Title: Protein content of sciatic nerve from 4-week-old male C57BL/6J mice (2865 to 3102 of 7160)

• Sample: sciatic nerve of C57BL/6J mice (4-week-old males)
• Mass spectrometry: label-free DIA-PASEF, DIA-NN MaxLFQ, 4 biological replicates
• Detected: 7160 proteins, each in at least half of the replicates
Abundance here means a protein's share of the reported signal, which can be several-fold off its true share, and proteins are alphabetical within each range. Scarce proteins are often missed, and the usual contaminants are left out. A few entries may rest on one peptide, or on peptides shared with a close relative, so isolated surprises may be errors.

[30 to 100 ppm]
{"symbol": "Ablim2", "accession": "Q8BL65", "protein name": "Actin-binding LIM protein 2"}
{"symbol": "Acacb", "accession": "E9Q4Z2", "protein name": "Acetyl-CoA carboxylase 2"}
{"symbol": "Acad8", "accession": "Q9D7B6", "protein name": "Isobutyryl-CoA dehydrogenase, mitochondrial"}
{"symbol": "Agap1/Agap3", "accession": "Q8BXK8", "protein name": "Arf-GAP with GTPase, ANK repeat and PH domain-containing protein 1"}
{"symbol": "Agfg1", "accession": "Q8K2K6", "protein name": "Arf-GAP domain and FG repeat-containing protein 1"}
{"symbol": "Agfg2", "accession": "Q80WC7", "protein name": "Arf-GAP domain and FG repeat-containing protein 2"}
{"symbol": "Ahsa2", "accession": "Q8N9S3", "protein name": "Activator of 90 kDa heat shock protein ATPase homolog 2"}
{"symbol": "Aldh16a1", "accession": "Q571I9", "protein name": "Aldehyde dehydrogenase family 16 member A1"}
{"symbol": "Ap3b2", "accession": "Q9JME5", "protein name": "AP-3 complex subunit beta-2"}
{"symbol": "Arhgap24", "accession": "Q8C4V1", "protein name": "Rho GTPase-activating protein 24"}
{"symbol": "Arhgap35", "accession": "Q91YM2", "protein name": "Rho GTPase-activating protein 35"}
{"symbol": "Armc1", "accession": "Q9D7A8", "protein name": "Armadillo repeat-containing protein 1"}
{"symbol": "Asap2", "accession": "Q7SIG6", "protein name": "Arf-GAP with SH3 domain, ANK repeat and PH domain-containing protein 2"}
{"symbol": "Aspscr1", "accession": "Q8VBT9", "protein name": "Tether containing UBX domain for GLUT4"}
{"symbol": "Atg5", "accession": "Q99J83", "protein name": "Autophagy protein 5"}
{"symbol": "Bag6", "accession": "Q9Z1R2", "protein name": "Large proline-rich protein BAG6"}
{"symbol": "Baiap2", "accession": "Q8BKX1", "protein name": "BAR/IMD domain-containing adapter protein 2"}
{"symbol": "Basp1", "accession": "Q91XV3", "protein name": "Brain acid soluble protein 1"}
{"symbol": "Bcl2l13", "accession": "P59017", "protein name": "Bcl-2-like protein 13"}
{"symbol": "Bnip1", "accession": "Q6QD59", "protein name": "Vesicle transport protein SEC20"}
{"symbol": "Bpnt2", "accession": "Q80V26", "protein name": "Golgi-resident adenosine 3',5'-bisphosphate 3'-phosphatase"}
{"symbol": "C8a", "accession": "Q8K182", "protein name": "Complement component C8 alpha chain"}
{"symbol": "C8g", "accession": "Q8VCG4", "protein name": "Complement component C8 gamma chain"}
{"symbol": "Ca14", "accession": "Q9WVT6", "protein name": "Carbonic anhydrase 14"}
{"symbol": "Cadm1", "accession": "Q8R5M8", "protein name": "Cell adhesion molecule 1"}
{"symbol": "Camk1d", "accession": "Q8BW96", "protein name": "Calcium/calmodulin-dependent protein kinase type 1D"}
{"symbol": "Carm1", "accession": "Q9WVG6", "protein name": "Histone-arginine methyltransferase CARM1"}
{"symbol": "Cbr4", "accession": "Q91VT4", "protein name": "3-oxoacyl-[acyl-carrier-protein] reductase"}
{"symbol": "Ccar1", "accession": "Q8CH18", "protein name": "Cell division cycle and apoptosis regulator protein 1"}
{"symbol": "Ccdc22", "accession": "Q9JIG7", "protein name": "Coiled-coil domain-containing protein 22"}
{"symbol": "Cd2ap", "accession": "Q9JLQ0", "protein name": "CD2-associated protein"}
{"symbol": "Cdc23", "accession": "Q8BGZ4", "protein name": "Cell division cycle protein 23 homolog"}
{"symbol": "Cfdp1", "accession": "O88271", "protein name": "Craniofacial development protein 1"}
{"symbol": "Chm", "accession": "Q9QXG2", "protein name": "Rab proteins geranylgeranyltransferase component A 1"}
{"symbol": "Chpt1", "accession": "Q8C025", "protein name": "Cholinephosphotransferase 1"}
{"symbol": "Clpx", "accession": "Q9JHS4", "protein name": "ATP-dependent clpX-like chaperone, mitochondrial"}
{"symbol": "Cnpy4", "accession": "Q8BQ47", "protein name": "Protein canopy homolog 4"}
{"symbol": "Cntnap2", "accession": "Q9CPW0", "protein name": "Contactin-associated protein-like 2"}
{"symbol": "Commd10", "accession": "Q8JZY2", "protein name": "COMM domain-containing protein 10"}
{"symbol": "Crispld2", "accession": "Q8BZQ2", "protein name": "Cysteine-rich secretory protein LCCL domain-containing 2"}
{"symbol": "Csnk1d/Csnk1e", "accession": "Q9DC28", "protein name": "Casein kinase I isoform delta"}
{"symbol": "Csnk1g1/Csnk1g2/Csnk1g3", "accession": "Q8BTH8", "protein name": "Casein kinase I isoform gamma-1"}
{"symbol": "Ctdsp1", "accession": "P58466", "protein name": "Carboxy-terminal domain RNA polymerase II polypeptide A small phosphatase 1"}
{"symbol": "Cux1", "accession": "Cux1", "protein name": ""}
{"symbol": "Cyp20a1", "accession": "Q8BKE6", "protein name": "Cytochrome P450 20A1"}
{"symbol": "Dclk2", "accession": "Q6PGN3", "protein name": "Serine/threonine-protein kinase DCLK2"}
{"symbol": "Ddx42", "accession": "Q810A7", "protein name": "ATP-dependent RNA helicase DDX42"}
{"symbol": "Deptor", "accession": "Q570Y9", "protein name": "DEP domain-containing mTOR-interacting protein"}
{"symbol": "Derl1", "accession": "Q99J56", "protein name": "Derlin-1"}
{"symbol": "Dhfr", "accession": "P00375", "protein name": "Dihydrofolate reductase"}
{"symbol": "Dkc1", "accession": "Q9ESX5", "protein name": "H/ACA ribonucleoprotein complex subunit DKC1"}
{"symbol": "Dmxl2", "accession": "Q8BPN8", "protein name": "DmX-like protein 2"}
{"symbol": "Dnajb2", "accession": "Q9QYI5", "protein name": "DnaJ homolog subfamily B member 2"}
{"symbol": "Dnajc7", "accession": "Q9QYI3", "protein name": "DnaJ homolog subfamily C member 7"}
{"symbol": "Dpm3", "accession": "Q9D1Q4", "protein name": "Dolichol-phosphate mannosyltransferase subunit 3"}
{"symbol": "Edil3", "accession": "O35474", "protein name": "EGF-like repeat and discoidin I-like domain-containing protein 3"}
{"symbol": "Emb", "accession": "P21995", "protein name": "Embigin"}
{"symbol": "Emc4", "accession": "Q9CZX9", "protein name": "ER membrane protein complex subunit 4"}
{"symbol": "Emc7", "accession": "Q9EP72", "protein name": "Endoplasmic reticulum membrane protein complex subunit 7"}
{"symbol": "Ephb2", "accession": "P54763", "protein name": "Ephrin type-B receptor 2"}
{"symbol": "Ephb3", "accession": "P54754", "protein name": "Ephrin type-B receptor 3"}
{"symbol": "Ero1a", "accession": "Q8R180", "protein name": "ERO1-like protein alpha"}
{"symbol": "Exoc2", "accession": "Q9D4H1", "protein name": "Exocyst complex component 2"}
{"symbol": "Exoc8", "accession": "Q6PGF7", "protein name": "Exocyst complex component 8"}
{"symbol": "Fadd", "accession": "Q61160", "protein name": "FAS-associated death domain protein"}
{"symbol": "Fam98a/Fam98b", "accession": "Q3TJZ6", "protein name": "Protein FAM98A"}
{"symbol": "Fat4", "accession": "Q2PZL6", "protein name": "Protocadherin Fat 4"}
{"symbol": "Fgf13", "accession": "P70377", "protein name": "Fibroblast growth factor 13"}
{"symbol": "Fkbp15", "accession": "Q6P9Q6", "protein name": "FK506-binding protein 15"}
{"symbol": "G3bp2", "accession": "P97379", "protein name": "Ras GTPase-activating protein-binding protein 2"}
{"symbol": "Gba", "accession": "Gba", "protein name": ""}
{"symbol": "Gdpd1", "accession": "Q9CRY7", "protein name": "Lysophospholipase D GDPD1"}
{"symbol": "Ggt5", "accession": "Q9Z2A9", "protein name": "Glutathione hydrolase 5 proenzyme"}
{"symbol": "Gng2", "accession": "P63213", "protein name": "Guanine nucleotide-binding protein G(I)/G(S)/G(O) subunit gamma-2"}
{"symbol": "Gng3", "accession": "P63216", "protein name": "Guanine nucleotide-binding protein G(I)/G(S)/G(O) subunit gamma-3"}
{"symbol": "Golt1b", "accession": "Q9CR60", "protein name": "Vesicle transport protein GOT1B"}
{"symbol": "Gosr2", "accession": "O35166", "protein name": "Golgi SNAP receptor complex member 2"}
{"symbol": "Gpsm1", "accession": "Q6IR34", "protein name": "G-protein-signaling modulator 1"}
{"symbol": "H2-K1", "accession": "H2-K1", "protein name": ""}
{"symbol": "Herc4", "accession": "Q6PAV2", "protein name": "Probable E3 ubiquitin-protein ligase HERC4"}
{"symbol": "Hmbs", "accession": "P22907", "protein name": "Porphobilinogen deaminase"}
{"symbol": "Igfbp5", "accession": "Q07079", "protein name": "Insulin-like growth factor-binding protein 5"}
{"symbol": "Il6st", "accession": "Q00560", "protein name": "Interleukin-6 receptor subunit beta"}
{"symbol": "Itga3", "accession": "Q62470", "protein name": "Integrin alpha-3"}
{"symbol": "Kera", "accession": "O35367", "protein name": "Keratocan"}
{"symbol": "Kif13a/Kif16b/Kif1c/…", "accession": "Q9EQW7", "protein name": "Kinesin-like protein KIF13A"}
{"symbol": "Lclat1", "accession": "Q3UN02", "protein name": "Lysocardiolipin acyltransferase 1"}
{"symbol": "Lipa", "accession": "Q9Z0M5", "protein name": "Lysosomal acid lipase/cholesteryl ester hydrolase"}
{"symbol": "Lmf2", "accession": "Q8C3X8", "protein name": "Lipase maturation factor 2"}
{"symbol": "Luzp1", "accession": "Q8R4U7", "protein name": "Leucine zipper protein 1"}
{"symbol": "Mblac2", "accession": "Q8BL86", "protein name": "Acyl-coenzyme A thioesterase MBLAC2"}
{"symbol": "Metap1", "accession": "Q8BP48", "protein name": "Methionine aminopeptidase 1"}
{"symbol": "Mocs3", "accession": "A2BDX3", "protein name": "Adenylyltransferase and sulfurtransferase MOCS3"}
{"symbol": "Mpdz", "accession": "Q8VBX6", "protein name": "Multiple PDZ domain protein"}
{"symbol": "Msln", "accession": "Q61468", "protein name": "Mesothelin"}
{"symbol": "Msrb3", "accession": "Q8BU85", "protein name": "Methionine-R-sulfoxide reductase B3, mitochondrial"}
{"symbol": "Mtmr6", "accession": "Q8VE11", "protein name": "Phosphatidylinositol-3,5-bisphosphate 3-phosphatase MTMR6"}
{"symbol": "Mturn", "accession": "Q8CGA4", "protein name": "Maturin"}
{"symbol": "Mxra8", "accession": "Q9DBV4", "protein name": "Matrix remodeling-associated protein 8"}
{"symbol": "Mybbp1a", "accession": "Q7TPV4", "protein name": "Myb-binding protein 1A"}
{"symbol": "Nde1", "accession": "Q9CZA6", "protein name": "Nuclear distribution protein nudE homolog 1"}
{"symbol": "Nfib", "accession": "P97863", "protein name": "Nuclear factor 1 B-type"}
{"symbol": "Nfkb1", "accession": "P25799", "protein name": "Nuclear factor NF-kappa-B p105 subunit"}
{"symbol": "Nfs1", "accession": "Q9Z1J3", "protein name": "Cysteine desulfurase"}
{"symbol": "Nrcam", "accession": "Q810U4", "protein name": "Neuronal cell adhesion molecule"}
{"symbol": "Nudcd3", "accession": "Q8R1N4", "protein name": "NudC domain-containing protein 3"}
{"symbol": "Nudt9", "accession": "Q8BVU5", "protein name": "ADP-ribose pyrophosphatase, mitochondrial"}
{"symbol": "Nup98", "accession": "Q6PFD9", "protein name": "Nuclear pore complex protein Nup98-Nup96"}
{"symbol": "Parp1", "accession": "P11103", "protein name": "Poly [ADP-ribose] polymerase 1"}
{"symbol": "Phlda3", "accession": "Q9WV95", "protein name": "Pleckstrin homology-like domain family A member 3"}
{"symbol": "Pmpcb", "accession": "Q9CXT8", "protein name": "Mitochondrial-processing peptidase subunit beta"}
{"symbol": "Pmvk", "accession": "Q9D1G2", "protein name": "Phosphomevalonate kinase"}
{"symbol": "Pon2", "accession": "Q62086", "protein name": "Serum paraoxonase/arylesterase 2"}
{"symbol": "Ptbp3", "accession": "Q8BHD7", "protein name": "Polypyrimidine tract-binding protein 3"}
{"symbol": "Pttg1ip", "accession": "Q8R143", "protein name": "Pituitary tumor-transforming gene 1 protein-interacting protein"}
{"symbol": "Rab24", "accession": "P35290", "protein name": "Ras-related protein Rab-24"}
{"symbol": "Rab32", "accession": "Q9CZE3", "protein name": "Ras-related protein Rab-32"}
{"symbol": "Rmdn1", "accession": "Q9DCV4", "protein name": "Regulator of microtubule dynamics protein 1"}
{"symbol": "Rpia", "accession": "P47968", "protein name": "Ribose-5-phosphate isomerase"}
{"symbol": "Rpl32", "accession": "P62911", "protein name": "Large ribosomal subunit protein eL32"}
{"symbol": "Rufy2", "accession": "Q8R4C2", "protein name": "RUN and FYVE domain-containing protein 2"}
{"symbol": "Sbf1/Sbf2", "accession": "Q6ZPE2", "protein name": "Myotubularin-related protein 5"}
{"symbol": "Scd1", "accession": "P13516", "protein name": "Acyl-CoA desaturase 1"}
{"symbol": "Sec62", "accession": "Q8BU14", "protein name": "Translocation protein SEC62"}
{"symbol": "Selenoo", "accession": "Q9DBC0", "protein name": "Protein adenylyltransferase SelO, mitochondrial"}
{"symbol": "Serpina10", "accession": "Q8R121", "protein name": "Protein Z-dependent protease inhibitor"}
{"symbol": "Shroom2", "accession": "A2ALU4", "protein name": "Protein Shroom2"}
{"symbol": "Slc6a2", "accession": "O55192", "protein name": "Sodium-dependent noradrenaline transporter"}
{"symbol": "Smarca2", "accession": "Q6DIC0", "protein name": "SWI/SNF-related matrix-associated actin-dependent regulator of chromatin subfamily A member 2"}
{"symbol": "Smarce1", "accession": "O54941", "protein name": "SWI/SNF-related matrix-associated actin-dependent regulator of chromatin subfamily E member 1"}
{"symbol": "Smu1", "accession": "Q3UKJ7", "protein name": "WD40 repeat-containing protein SMU1"}
{"symbol": "Srl", "accession": "Q7TQ48", "protein name": "Sarcalumenin"}
{"symbol": "Srrm2", "accession": "Q8BTI8", "protein name": "Serine/arginine repetitive matrix protein 2"}
{"symbol": "Ssrp1", "accession": "Q08943", "protein name": "FACT complex subunit SSRP1"}
{"symbol": "Stab1", "accession": "Q8R4Y4", "protein name": "Stabilin-1"}
{"symbol": "Stk38l", "accession": "Q7TSE6", "protein name": "Serine/threonine-protein kinase 38-like"}
{"symbol": "Tfam", "accession": "P40630", "protein name": "Transcription factor A, mitochondrial"}
{"symbol": "Th", "accession": "P24529", "protein name": "Tyrosine 3-monooxygenase"}
{"symbol": "Tmsb10", "accession": "Q6ZWY8", "protein name": "Thymosin beta-10"}
{"symbol": "Tnpo3", "accession": "Q6P2B1", "protein name": "Transportin-3"}
{"symbol": "Tsr2", "accession": "Q8C8T8", "protein name": "Pre-rRNA-processing protein TSR2 homolog"}
{"symbol": "Ube2a", "accession": "Q9Z255", "protein name": "Ubiquitin-conjugating enzyme E2 A"}
{"symbol": "Ubtf", "accession": "P25976", "protein name": "Nucleolar transcription factor 1"}
{"symbol": "Ubxn4", "accession": "Q8VCH8", "protein name": "UBX domain-containing protein 4"}
{"symbol": "Vash1", "accession": "Q8C1W1", "protein name": "Tubulinyl-Tyr carboxypeptidase 1"}
{"symbol": "Vps51", "accession": "Q3UVL4", "protein name": "Vacuolar protein sorting-associated protein 51 homolog"}
{"symbol": "Vps53", "accession": "Q8CCB4", "protein name": "Vacuolar protein sorting-associated protein 53 homolog"}
{"symbol": "Vti1b", "accession": "O88384", "protein name": "Vesicle transport through interaction with t-SNAREs homolog 1B"}
{"symbol": "Wdr48", "accession": "Q8BH57", "protein name": "WD repeat-containing protein 48"}
{"symbol": "Wdr77", "accession": "Q99J09", "protein name": "Methylosome protein WDR77"}
{"symbol": "Wwp1", "accession": "Q8BZZ3", "protein name": "NEDD4-like E3 ubiquitin-protein ligase WWP1"}
{"symbol": "Xdh", "accession": "Q00519", "protein name": "Xanthine dehydrogenase/oxidase"}
{"symbol": "Xpnpep3", "accession": "B7ZMP1", "protein name": "Xaa-Pro aminopeptidase 3"}
{"symbol": "Zpr1", "accession": "Q62384", "protein name": "Zinc finger protein ZPR1"}

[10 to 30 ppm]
{"gene": "Acad10", "protein id": "Q8K370", "protein": "Acyl-CoA dehydrogenase family member 10"}
{"gene": "Acbd5", "protein id": "Q5XG73", "protein": "Acyl-CoA-binding domain-containing protein 5"}
{"gene": "Ankrd17", "protein id": "Q99NH0", "protein": "Ankyrin repeat domain-containing protein 17"}
{"gene": "Ap1s1", "protein id": "P61967", "protein": "AP-1 complex subunit sigma-1A"}
{"gene": "Ap3s1", "protein id": "Q9DCR2", "protein": "AP-3 complex subunit sigma-1"}
{"gene": "Apba1", "protein id": "B2RUJ5", "protein": "Amyloid-beta A4 precursor protein-binding family A member 1"}
{"gene": "Apob", "protein id": "E9Q414", "protein": "Apolipoprotein B-100"}
{"gene": "App", "protein id": "P12023", "protein": "Amyloid-beta precursor protein"}
{"gene": "Arpp19/Ensa", "protein id": "P56212", "protein": "cAMP-regulated phosphoprotein 19"}
{"gene": "As3mt", "protein id": "Q91WU5", "protein": "Arsenite methyltransferase"}
{"gene": "Bcl2l1", "protein id": "Q64373", "protein": "Bcl-2-like protein 1"}
{"gene": "Btf3l4", "protein id": "Q9CQH7", "protein": "Transcription factor BTF3 homolog 4"}
{"gene": "Cbl/Cblb", "protein id": "P22682", "protein": "E3 ubiquitin-protein ligase CBL"}
{"gene": "Cdc42bpa", "protein id": "Q3UU96", "protein": "Serine/threonine-protein kinase MRCK alpha"}
{"gene": "Clip1", "protein id": "Q922J3", "protein": "CAP-Gly domain-containing linker protein 1"}
{"gene": "Cnnm3", "protein id": "Q32NY4", "protein": "Metal transporter CNNM3"}
{"gene": "Cpsf7", "protein id": "Q8BTV2", "protein": "Cleavage and polyadenylation specificity factor subunit 7"}
{"gene": "Ctnna2", "protein id": "Q61301", "protein": "Catenin alpha-2"}
{"gene": "Cyp1b1", "protein id": "Q64429", "protein": "Cytochrome P450 1B1"}
{"gene": "Cyp2d11", "protein id": "P24457", "protein": "Cytochrome P450 2D11"}
{"gene": "Dido1", "protein id": "Q8C9B9", "protein": "Death-inducer obliterator 1"}
{"gene": "Dnajc6", "protein id": "Q80TZ3", "protein": "Auxilin"}
{"gene": "Fam91a1", "protein id": "Q3UVG3", "protein": "Protein FAM91A1"}
{"gene": "Fbxo6", "protein id": "Q9QZN4", "protein": "F-box only protein 6"}
{"gene": "Fsd1", "protein id": "Q7TPM6", "protein": "Fibronectin type III and SPRY domain-containing protein 1"}
{"gene": "Fxyd7", "protein id": "P59648", "protein": "FXYD domain-containing ion transport regulator 7"}
{"gene": "Fzd2", "protein id": "Q9JIP6", "protein": "Frizzled-2"}
{"gene": "Gcdh", "protein id": "Q60759", "protein": "Glutaryl-CoA dehydrogenase, mitochondrial"}
{"gene": "Gclc", "protein id": "P97494", "protein": "Glutamate--cysteine ligase catalytic subunit"}
{"gene": "Gfra2", "protein id": "O08842", "protein": "GDNF family receptor alpha-2"}
{"gene": "Gga1", "protein id": "Q8R0H9", "protein": "ADP-ribosylation factor-binding protein GGA1"}
{"gene": "Guk1", "protein id": "Q64520", "protein": "Guanylate kinase"}
{"gene": "H2-DMa", "protein id": "P28078", "protein": "Class II histocompatibility antigen, M alpha chain"}
{"gene": "Hmgcr", "protein id": "Q01237", "protein": "3-hydroxy-3-methylglutaryl-coenzyme A reductase"}
{"gene": "Htatsf1", "protein id": "Q8BGC0", "protein": "17S U2 SnRNP complex component HTATSF1"}
{"gene": "Il16", "protein id": "O54824", "protein": "Pro-interleukin-16"}
{"gene": "Iqsec1", "protein id": "Q8R0S2", "protein": "IQ motif and SEC7 domain-containing protein 1"}
{"gene": "Itgb5", "protein id": "O70309", "protein": "Integrin beta-5"}
{"gene": "Jak1", "protein id": "P52332", "protein": "Tyrosine-protein kinase JAK1"}
{"gene": "Kpna1", "protein id": "Q60960", "protein": "Importin subunit alpha-5"}
{"gene": "Lamtor3", "protein id": "O88653", "protein": "Ragulator complex protein LAMTOR3"}
{"gene": "Lifr", "protein id": "P42703", "protein": "Leukemia inhibitory factor receptor"}
{"gene": "Lpcat3", "protein id": "Q91V01", "protein": "Lysophospholipid acyltransferase 5"}
{"gene": "Mtcl1", "protein id": "Q3UHU5", "protein": "Microtubule cross-linking factor 1"}
{"gene": "Mtmr7", "protein id": "Q9Z2C9", "protein": "Phosphatidylinositol-3-phosphate phosphatase MTMR7"}
{"gene": "Myh3/Myh4", "protein id": "P13541", "protein": "Myosin-3"}
{"gene": "Ndufa5", "protein id": "Q9CPP6", "protein": "NADH dehydrogenase [ubiquinone] 1 alpha subcomplex subunit 5"}
{"gene": "Negr1", "protein id": "Q80Z24", "protein": "Neuronal growth regulator 1"}
{"gene": "Nfu1", "protein id": "Q9QZ23", "protein": "NFU1 iron-sulfur cluster scaffold homolog, mitochondrial"}
{"gene": "Nisch", "protein id": "Q80TM9", "protein": "Nischarin"}
{"gene": "Nmral1", "protein id": "Q8K2T1", "protein": "NmrA-like family domain-containing protein 1"}
{"gene": "Nudt10/Nudt11", "protein id": "P0C027", "protein": "Diphosphoinositol polyphosphate phosphohydrolase 3-alpha"}
{"gene": "P3h2", "protein id": "Q8CG71", "protein": "Prolyl 3-hydroxylase 2"}
{"gene": "Pdcd4", "protein id": "Q61823", "protein": "Programmed cell death protein 4"}
{"gene": "Pdk2", "protein id": "Q9JK42", "protein": "[Pyruvate dehydrogenase (acetyl-transferring)] kinase isozyme 2, mitochondrial"}
{"gene": "Pfkfb2", "protein id": "P70265", "protein": "6-phosphofructo-2-kinase/fructose-2,6-bisphosphatase 2"}
{"gene": "Pin4", "protein id": "Q9CWW6", "protein": "Peptidyl-prolyl cis-trans isomerase NIMA-interacting 4"}
{"gene": "Pip4p1", "protein id": "Q3TWL2", "protein": "Type 1 phosphatidylinositol 4,5-bisphosphate 4-phosphatase"}
{"gene": "Prkra", "protein id": "Q9WTX2", "protein": "Interferon-inducible double-stranded RNA-dependent protein kinase activator A"}
{"gene": "Prpf3", "protein id": "Q922U1", "protein": "U4/U6 small nuclear ribonucleoprotein Prp3"}
{"gene": "Prpf8", "protein id": "Q99PV0", "protein": "Pre-mRNA-processing-splicing factor 8"}
{"gene": "Pspc1", "protein id": "Q8R326", "protein": "Paraspeckle component 1"}
{"gene": "Pycr2", "protein id": "Q922Q4", "protein": "Pyrroline-5-carboxylate reductase 2"}
{"gene": "Rab3gap1", "protein id": "Q80UJ7", "protein": "Rab3 GTPase-activating protein catalytic subunit"}
{"gene": "Rab9a", "protein id": "Q9R0M6", "protein": "Ras-related protein Rab-9A"}
{"gene": "Rhobtb3", "protein id": "Q9CTN4", "protein": "Rho-related BTB domain-containing protein 3"}
{"gene": "Rnf214", "protein id": "Q8BFU3", "protein": "RING finger protein 214"}
{"gene": "Sec61a2", "protein id": "Q9JLR1", "protein": "Protein transport protein Sec61 subunit alpha isoform 2"}
{"gene": "Smad4", "protein id": "P97471", "protein": "Mothers against decapentaplegic homolog 4"}
{"gene": "Smap2", "protein id": "Q7TN29", "protein": "Stromal membrane-associated protein 2"}
{"gene": "Smarcc2", "protein id": "Q6PDG5", "protein": "SWI/SNF complex subunit SMARCC2"}
{"gene": "Stam2", "protein id": "O88811", "protein": "Signal transducing adapter molecule 2"}
{"gene": "Syngr2", "protein id": "O55101", "protein": "Synaptogyrin-2"}
{"gene": "Tango2", "protein id": "P54797", "protein": "Transport and Golgi organization 2 homolog"}
{"gene": "Tbc1d10b", "protein id": "Q8BHL3", "protein": "TBC1 domain family member 10B"}
{"gene": "Tomm20", "protein id": "Q9DCC8", "protein": "Mitochondrial import receptor subunit TOM20 homolog"}
{"gene": "Top2a/Top2b", "protein id": "Q01320", "protein": "DNA topoisomerase 2-alpha"}
{"gene": "Trappc11", "protein id": "B2RXC1", "protein": "Trafficking protein particle complex subunit 11"}
{"gene": "Trappc13", "protein id": "Q3TIR1", "protein": "Trafficking protein particle complex subunit 13"}
{"gene": "Trappc4", "protein id": "Q9ES56", "protein": "Trafficking protein particle complex subunit 4"}
{"gene": "Tut7", "protein id": "Q5BLK4", "protein": "Terminal uridylyltransferase 7"}
{"gene": "Ube3c", "protein id": "Q80U95", "protein": "Ubiquitin-protein ligase E3C"}
{"gene": "Ublcp1", "protein id": "Q8BGR9", "protein": "Ubiquitin-like domain-containing CTD phosphatase 1"}
{"gene": "Usp8", "protein id": "Q80U87", "protein": "Ubiquitin carboxyl-terminal hydrolase 8"}